# Homo sapiens FAM208B, Protein FAM208B

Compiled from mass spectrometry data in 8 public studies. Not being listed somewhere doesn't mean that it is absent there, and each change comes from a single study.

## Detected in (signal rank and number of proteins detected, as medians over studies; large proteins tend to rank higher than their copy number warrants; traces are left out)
* NALM-6 cells: no. 2400 of 8100 (1 study)
* LM2 cells: no. 2400 of 7100 (1 study)
* K029A cells: no. 4600 of 6600 (1 study)

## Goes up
* chronic BRAF-inhibitor resistant vs parental, both DMSO-treated [human K029A melanoma cells]: 1.5× (n=3)

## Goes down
* YRDC knockdown vs control knockdown, both in high threonine medium [human GSC456 glioblastoma stem cells]: 1.3× (n=4)

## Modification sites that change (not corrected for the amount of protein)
* K705 acetylation (A0A2R8YH03): KANSL2 knockout vs wild type [human JJN3 multiple myeloma cells]: 1.4× lower (n=4)
* S1302 phosphorylation (A0A2R8YH03): copanlisib plus subasumstat (24 h) vs vehicle control (24 h) [human pancreatic ductal adenocarcinoma cells]: 1.8× lower (n=3)
* S1756 phosphorylation (A0A2R8YH03): 4 days vs 0 min of differentiation [human pluripotent stem cells differentiating into cerebral organoids]: 1.7× lower (n=4)
* S2063 phosphorylation (A0A2R8YH03): copanlisib plus subasumstat (24 h) vs vehicle control (24 h) [human pancreatic ductal adenocarcinoma cells]: 2× lower (n=3)
* S2063 phosphorylation (A0A2R8YH03): 8 days vs 0 min of differentiation [human pluripotent stem cells differentiating into cerebral organoids]: 1.4× lower (n=4)
* S541 phosphorylation (A0A2R8YH03): copanlisib (24 h) vs vehicle control (24 h) [human pancreatic ductal adenocarcinoma cells]: 2.2× lower (n=3)
* S541 phosphorylation (A0A2R8YH03): copanlisib plus subasumstat (24 h) vs vehicle control (24 h) [human pancreatic ductal adenocarcinoma cells]: 2.2× lower (n=3)
* S555 phosphorylation (A0A2R8YH03): vvDD-IL2 vaccinia virus infection vs mock [human PANC-1 pancreatic carcinoma cells]: 1.8× lower (n=4)